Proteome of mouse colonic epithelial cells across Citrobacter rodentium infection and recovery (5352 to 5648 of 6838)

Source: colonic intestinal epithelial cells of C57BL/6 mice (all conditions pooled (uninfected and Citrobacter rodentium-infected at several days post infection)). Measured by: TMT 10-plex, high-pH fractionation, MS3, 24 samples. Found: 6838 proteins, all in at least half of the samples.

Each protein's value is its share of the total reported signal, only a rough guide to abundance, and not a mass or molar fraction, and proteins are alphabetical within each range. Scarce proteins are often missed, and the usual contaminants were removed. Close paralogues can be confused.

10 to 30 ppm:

| gene | protein name |
| --- | --- |
| A4gnt | Alpha-1,4-N-acetylglucosaminyltransferase |
| Acaa1b | 3-ketoacyl-CoA thiolase B, peroxisomal |
| Acvr1b | Activin receptor type-1B |
| Ago1 | Protein argonaute-1 |
| Akt1s1 | Proline-rich AKT1 substrate 1 |
| Akt2 | RAC-beta serine/threonine-protein kinase |
| Ambra1 | Activating molecule in BECN1-regulated autophagy protein 1 |
| Anapc4 | Anaphase-promoting complex subunit 4 |
| Ankh | Mineralization regulator ANKH |
| Ankrd22 | Ankyrin repeat domain-containing protein 22 |
| Antxr2 | Anthrax toxin receptor 2 |
| Apoc3 | Apolipoprotein C-III |
| Arhgap26 | Rho GTPase-activating protein 26 |
| Arhgef12 | Rho guanine nucleotide exchange factor 12 |
| Asap1 | Arf-GAP with SH3 domain, ANK repeat and PH domain-containing protein 1 |
| Asrgl1 | Isoaspartyl peptidase/L-asparaginase |
| Atg2a | Autophagy-related protein 2 homolog A |
| Atp5mk | ATP synthase F(0) complex subunit k, mitochondrial |
| Avil | Advillin |
| Bcas3 | BCAS3 microtubule associated cell migration factor |
| Bcl2l1 | Bcl-2-like protein 1 |
| Bicral | BRD4-interacting chromatin-remodeling complex-associated protein-like |
| Bloc1s4 | Biogenesis of lysosome-related organelles complex 1 subunit 4 |
| Braf | Serine/threonine-protein kinase B-raf |
| Brd8 | Bromodomain-containing protein 8 |
| Caskin2 | Caskin-2 |
| Cbll1 | E3 ubiquitin-protein ligase Hakai |
| Ccdc97 | Coiled-coil domain-containing protein 97 |
| Ccnl2 | Cyclin-L2 |
| Ccpg1 | Cell cycle progression protein 1 |
| Cdc42bpa | Serine/threonine-protein kinase MRCK alpha |
| Cdc42ep5 | Cdc42 effector protein 5 |
| Cdk5rap2 | CDK5 regulatory subunit-associated protein 2 |
| Cdkn2aipnl | CDKN2AIP N-terminal-like protein |
| Cers6 | Ceramide synthase 6 |
| Chd8 | Chromodomain-helicase-DNA-binding protein 8 |
| Chek2 | Serine/threonine-protein kinase Chk2 |
| Chm | Rab proteins geranylgeranyltransferase component A 1 |
| Cir1 | Corepressor interacting with RBPJ 1 |
| Cldn15 | Claudin-15 |
| Clec2h | C-type lectin domain family 2 member H |
| Cnot4 | CCR4-NOT transcription complex subunit 4 |
| Cops7b | COP9 signalosome complex subunit 7b |
| Cox7b | Cytochrome c oxidase subunit 7B, mitochondrial |
| Cpm | Carboxypeptidase M |
| Cracr2b | EF-hand calcium-binding domain-containing protein 4A |
| Csnk1g1 | Casein kinase I isoform gamma-1 |
| Ctif | CBP80/20-dependent translation initiation factor |
| Ctsw | Cathepsin W |
| Cyp39a1 | 24-hydroxycholesterol 7-alpha-hydroxylase |
| Dcp2 | m7GpppN-mRNA hydrolase |
| Dctpp1 | dCTP pyrophosphatase 1 |
| Ddx10 | Probable ATP-dependent RNA helicase DDX10 |
| Ddx51 | ATP-dependent RNA helicase DDX51 |
| Defa21 | Alpha-defensin 21 |
| Dgkz | Diacylglycerol kinase zeta |
| Dguok | Deoxyguanosine kinase, mitochondrial |
| Dhdds | Dehydrodolichyl diphosphate synthase complex subunit Dhdds |
| Dpagt1 | UDP-N-acetylglucosamine--dolichyl-phosphate N-acetylglucosaminephosphotransferase |
| Dram2 | DNA damage-regulated autophagy modulator protein 2 |
| Dtnb | Dystrobrevin beta |
| Eci3 | Enoyl-CoA delta isomerase 3, peroxisomal |
| Eeig1 | Early estrogen-induced gene 1 protein |
| Eif4ebp2 | Eukaryotic translation initiation factor 4E-binding protein 2 |
| Elf1 | ETS-related transcription factor Elf-1 |
| Emsy | BRCA2-interacting transcriptional repressor EMSY |
| Epc1 | Enhancer of polycomb homolog 1 |
| Epha1 | Ephrin type-A receptor 1 |
| Epn2 | Epsin-2 |
| Eral1 | GTPase Era, mitochondrial |
| Exph5 | Exophilin-5 |
| Fam174c | Protein FAM174C |
| Fam241b | Protein FAM241B |
| Fbxl20 | F-box/LRR-repeat protein 20 |
| Fhip1b | FHF complex subunit HOOK-interacting protein 1B |
| Fhl3 | Four and a half LIM domains protein 3 |
| Fmn1 | Formin-1 |
| Fmnl1 | Formin-like protein 1 |
| Fntb | Protein farnesyltransferase subunit beta |
| Frmd4b | FERM domain-containing protein 4B |
| FRRS1 | Ferric-chelate reductase 1 |
| Fuom | Fucose mutarotase |
| Fyttd1 | UAP56-interacting factor |
| Galc | Galactocerebrosidase |
| Gatc | Glutamyl-tRNA(Gln) amidotransferase subunit C, mitochondrial |
| Gbp3 | Guanylate-binding protein 3 |
| Gde1 | Glycerophosphodiester phosphodiesterase 1 |
| Ggps1 | Geranylgeranyl pyrophosphate synthase |
| Ghdc | GH3 domain-containing protein |
| Glipr2 | Golgi-associated plant pathogenesis-related protein 1 |
| Gmeb1 | Glucocorticoid modulatory element-binding protein 1 |
| Gpatch4 | G patch domain-containing protein 4 |
| Gpcpd1 | Glycerophosphocholine phosphodiesterase GPCPD1 |
| Gpx7 | Glutathione peroxidase 7 |
| Grhl2 | Grainyhead-like protein 2 homolog |
| Grpel2 | GrpE protein homolog 2, mitochondrial |
| Gtf2a2 | Transcription initiation factor IIA subunit 2 |
| Gtf3c6 | General transcription factor 3C polypeptide 6 |
| Gtpbp8 | GTP-binding protein 8 |
| Gzma | Granzyme A |
| Hgsnat | Heparan-alpha-glucosaminide N-acetyltransferase |
| Hnf4g | Hepatocyte nuclear factor 4-gamma |
| Hoga1 | 4-hydroxy-2-oxoglutarate aldolase, mitochondrial |
| Homer1 | Homer protein homolog 1 |
| Ighg2b | Immunoglobulin heavy constant gamma 2B |
| Imp3 | U3 small nucleolar ribonucleoprotein protein IMP3 |
| Ino80b | INO80 complex subunit B |
| Ipo11 | Importin-11 |
| Irf2 | Interferon regulatory factor 2 |
| Itih4 | Inter alpha-trypsin inhibitor, heavy chain 4 |
| Junb | Transcription factor JunB |
| Kdm3a | Lysine-specific demethylase 3A |
| Kif20b | Kinesin-like protein KIF20B |
| Kif3a | Kinesin-like protein KIF3A |
| Kti12 | Protein KTI12 homolog |
| Lamb1 | Laminin subunit beta-1 |
| Leng9 | Leukocyte receptor cluster member 9 |
| Lnx1 | E3 ubiquitin-protein ligase LNX |
| Lpcat4 | Lysophospholipid acyltransferase LPCAT4 |
| Lrrc42 | Leucine-rich repeat-containing protein 42 |
| Lurap1l | Leucine rich adaptor protein 1-like |
| Lyplal1 | Lysophospholipase-like protein 1 |
| Lysmd3 | LysM and putative peptidoglycan-binding domain-containing protein 3 |
| Map3k7 | Mitogen-activated protein kinase kinase kinase 7 |
| Mapkap1 | Target of rapamycin complex 2 subunit MAPKAP1 |
| Mapkapk2 | MAP kinase-activated protein kinase 2 |
| Marf1 | Meiosis regulator and mRNA stability factor 1 |
| Mbnl2 | Muscleblind-like protein 2 |
| Mcpt2 | Mast cell protease 2 |
| Med23 | Mediator of RNA polymerase II transcription subunit 23 |
| Med6 | Mediator of RNA polymerase II transcription subunit 6 |
| Med9 | Mediator of RNA polymerase II transcription subunit 9 |
| Mettl14 | N(6)-adenosine-methyltransferase non-catalytic subunit METTL14 |
| Micall1 | MICAL-like protein 1 |
| Mid2 | Probable E3 ubiquitin-protein ligase MID2 |
| Mkrn2 | E3 ubiquitin-protein ligase makorin-2 |
| Mlf2 | Myeloid leukemia factor 2 |
| Mob3b | MOB kinase activator 3B |
| Mptx1 | Mucosal pentraxin |
| Mrpl34 | Large ribosomal subunit protein bL34m |
| Msrb2 | Methionine-R-sulfoxide reductase B2, mitochondrial |
| Mtg1 | Mitochondrial ribosome-associated GTPase 1 |
| Mtrf1l | Peptide chain release factor 1-like, mitochondrial |
| Nanp | N-acylneuraminate-9-phosphatase |
| Nedd1 | Protein NEDD1 |
| Nedd9 | Enhancer of filamentation 1 |
| Nf2 | Merlin |
| Nfkbiz | NF-kappa-B inhibitor zeta |
| Nfyc | Nuclear transcription factor Y subunit gamma |
| Nherf4 | Na(+)/H(+) exchange regulatory cofactor NHE-RF4 |
| Nhsl1 | NHS-like protein 1 |
| Nos1ap | Carboxyl-terminal PDZ ligand of neuronal nitric oxide synthase protein |
| Noxa1 | NADPH oxidase activator 1 |
| Nsun6 | tRNA (cytosine(72)-C(5))-methyltransferase NSUN6 |
| Nudt13 | NAD(P)H pyrophosphatase NUDT13, mitochondrial |
| Nudt8 | Mitochondrial coenzyme A diphosphatase NUDT8 |
| Nup42 | Nucleoporin NUP42 |
| Nxt1 | NTF2-related export protein 1 |
| Ogfod3 | 2-oxoglutarate and iron-dependent oxygenase domain-containing protein 3 |
| Orai1 | Calcium release-activated calcium channel protein 1 |
| Orai2 | Protein orai-2 |
| Orc2 | Origin recognition complex subunit 2 |
| Osbpl5 | Oxysterol-binding protein-related protein 5 |
| Otud6b | Deubiquitinase OTUD6B |
| Otud7b | OTU domain-containing protein 7B |
| Pacsin3 | Protein kinase C and casein kinase II substrate protein 3 |
| Palm | Paralemmin-1 |
| Pank4 | 4'-phosphopantetheine phosphatase |
| Patl1 | Protein PAT1 homolog 1 |
| Pcolce | Procollagen C-endopeptidase enhancer 1 |
| Pdcd2 | Programmed cell death protein 2 |
| Pde4d | 3',5'-cyclic-AMP phosphodiesterase 4D |
| Phc3 | Polyhomeotic-like protein 3 |
| Phf8 | Histone lysine demethylase PHF8 |
| Pias4 | E3 SUMO-protein ligase PIAS4 |
| Pla2g15 | Lysosomal phospholipase A and acyltransferase |
| Plch1 | 1-phosphatidylinositol 4,5-bisphosphate phosphodiesterase eta-1 |
| Plekha8 | Pleckstrin homology domain-containing family A member 8 |
| Plekhg6 | Pleckstrin homology domain-containing family G member 6 |
| Plekhm1 | Pleckstrin homology domain-containing family M member 1 |
| Plin4 | Perilipin-4 |
| Plpp5 | Phospholipid phosphatase 5 |
| Pola1 | DNA polymerase alpha catalytic subunit |
| Pole3 | DNA polymerase epsilon subunit 3 |
| Polr1c | DNA-directed RNA polymerases I and III subunit RPAC1 |
| Polr1d | DNA-directed RNA polymerases I and III subunit RPAC2 |
| Polr3e | DNA-directed RNA polymerase III subunit RPC5 |
| Ppfia2 | Liprin-alpha-2 |
| Ppip5k1 | Inositol hexakisphosphate and diphosphoinositol-pentakisphosphate kinase 1 |
| Ppp1r37 | Protein phosphatase 1 regulatory subunit 37 |
| Prelp | Prolargin |
| Prkcz | Protein kinase C zeta type |
| Proser1 | Proline and serine-rich protein 1 |
| Prpf18 | Pre-mRNA-splicing factor 18 |
| Psat1 | Phosphoserine aminotransferase |
| Psmg1 | Proteasome assembly chaperone 1 |
| Ptgis | Prostacyclin synthase |
| Pusl1 | tRNA pseudouridine synthase-like 1 |
| Q8C5C9 | TPA-induced transmembrane protein homolog |
| Q8R3Y5 | Uncharacterized protein C19orf47 homolog |
| Qtrt2 | Queuine tRNA-ribosyltransferase accessory subunit 2 |
| Raf1 | RAF proto-oncogene serine/threonine-protein kinase |
| Rassf7 | Ras association domain-containing protein 7 |
| Rbm15b | Putative RNA-binding protein 15B |
| Rbms2 | RNA-binding motif, single-stranded-interacting protein 2 |
| Rel | Proto-oncogene c-Rel |
| Retreg2 | Reticulophagy regulator 2 |
| Rhbdl2 | Rhomboid-related protein 2 |
| Rhoc | Rho-related GTP-binding protein RhoC |
| Rnf13 | E3 ubiquitin-protein ligase RNF13 |
| rp9 | Retinitis pigmentosa 9 protein homolog |
| Rpap1 | RNA polymerase II-associated protein 1 |
| Rps19bp1 | Active regulator of SIRT1 |
| Rrp7a | Ribosomal RNA-processing protein 7 homolog A |
| Rsl24d1 | Probable ribosome biogenesis protein RLP24 |
| Sap30 | Histone deacetylase complex subunit SAP30 |
| Sbno2 | Protein strawberry notch homolog 2 |
| Scap | Sterol regulatory element-binding protein cleavage-activating protein |
| Sec22a | Vesicle-trafficking protein SEC22a |
| Sh3pxd2b | SH3 and PX domain-containing protein 2B |
| Sh3rf1 | E3 ubiquitin-protein ligase SH3RF1 |
| Sirt1 | NAD-dependent protein deacetylase sirtuin-1 |
| Sirt3 | NAD-dependent protein deacetylase sirtuin-3 |
| Slc29a1 | Equilibrative nucleoside transporter 1 |
| Slc35f6 | Solute carrier family 35 member F6 |
| Slc38a2 | Sodium-coupled neutral amino acid symporter 2 |
| Slc51a | Organic solute transporter subunit alpha |
| Smarcd1 | SWI/SNF-related matrix-associated actin-dependent regulator of chromatin subfamily D member 1 |
| Snx17 | Sorting nexin-17 |
| Spg21 | Maspardin |
| Srbd1 | S1 RNA-binding domain-containing protein 1 |
| Srebf2 | Sterol regulatory element-binding protein 2 |
| Ssbp3 | Single-stranded DNA-binding protein 3 |
| Ssr2 | Translocon-associated protein subunit beta |
| Stk16 | Serine/threonine-protein kinase 16 |
| Sts | Steryl-sulfatase |
| Suco | SUN domain-containing ossification factor |
| Sumf2 | Inactive C-alpha-formylglycine-generating enzyme 2 |
| Tab1 | TGF-beta-activated kinase 1 and MAP3K7-binding protein 1 |
| Tada1 | Transcriptional adapter 1 |
| Taf1 | Transcription initiation factor TFIID subunit 1 |
| Taf11 | Transcription initiation factor TFIID subunit 11 |
| Tasor | Protein TASOR |
| Tbc1d17 | TBC1 domain family member 17 |
| Tbce | Tubulin-specific chaperone E |
| Tbck | TBC domain-containing protein kinase-like protein |
| Tfb1m | Dimethyladenosine transferase 1, mitochondrial |
| Tfeb | Transcription factor EB |
| Thtpa | Thiamine-triphosphatase |
| Tmem106a | Transmembrane protein 106A |
| Tmem223 | Transmembrane protein 223 |
| Tmem259 | Membralin |
| Tmem263 | Transmembrane protein 263 |
| Tmem41a | Transmembrane protein 41A |
| Tmem94 | Transmembrane protein 94 |
| Tmem97 | Sigma intracellular receptor 2 |
| Tmigd1 | Transmembrane and immunoglobulin domain-containing protein 1 |
| Tor4a | Torsin-4A |
| Tprg1l | Tumor protein p63-regulated gene 1-like protein |
| Trappc14 | Trafficking protein particle complex subunit 14 |
| Tsc2 | Tuberin |
| Tssc4 | U5 small nuclear ribonucleoprotein TSSC4 |
| Ttc17 | Tetratricopeptide repeat protein 17 |
| Ttf1 | Transcription termination factor 1 |
| Ttn | Titin |
| Tubgcp2 | Gamma-tubulin complex component 2 |
| Tut1 | Speckle targeted PIP5K1A-regulated poly(A) polymerase |
| Txndc9 | Thioredoxin domain-containing protein 9 |
| Ube2a | Ubiquitin-conjugating enzyme E2 A |
| Ubl7 | Ubiquitin-like protein 7 |
| Ubr3 | E3 ubiquitin-protein ligase UBR3 |
| Unk | RING finger protein unkempt homolog |
| Usp46 | Ubiquitin carboxyl-terminal hydrolase 46 |
| Uxs1 | UDP-glucuronic acid decarboxylase 1 |
| Vill | Villin-like protein |
| Vsig1 | V-set and immunoglobulin domain-containing protein 1 |
| Wbp4 | WW domain-binding protein 4 |
| Wipf1 | WAS/WASL-interacting protein family member 1 |
| Zbtb14 | Zinc finger and BTB domain-containing protein 14 |
| Zcchc7 | Zinc finger CCHC domain-containing protein 7 |
| Zfand5 | AN1-type zinc finger protein 5 |
| Zfp36l2 | mRNA decay activator protein ZFP36L2 |
| Zkscan3 | Zinc finger protein with KRAB and SCAN domains 3 |
| Zmiz1 | Zinc finger MIZ domain-containing protein 1 |

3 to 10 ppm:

| gene name | protein name |
| --- | --- |
| Arb2a | Cotranscriptional regulator ARB2A |
| Camlg | Guided entry of tail-anchored proteins factor CAMLG |
| Clstn1 | Calsyntenin-1 |
| Cyba | Cytochrome b-245 light chain |
| Dnah17 | Dynein axonemal heavy chain 17 |
| Eif4e3 | Eukaryotic translation initiation factor 4E type 3 |
| Entpd2 | Ectonucleoside triphosphate diphosphohydrolase 2 |
| H2-DMa | Class II histocompatibility antigen, M alpha chain |
| Scg3 | Secretogranin-3 |
| Setd1a | Histone-lysine N-methyltransferase SETD1A |
| Sh3yl1 | SH3 domain-containing YSC84-like protein 1 |
| Sidt1 | SID1 transmembrane family member 1 |
| Smdt1 | Essential MCU regulator, mitochondrial |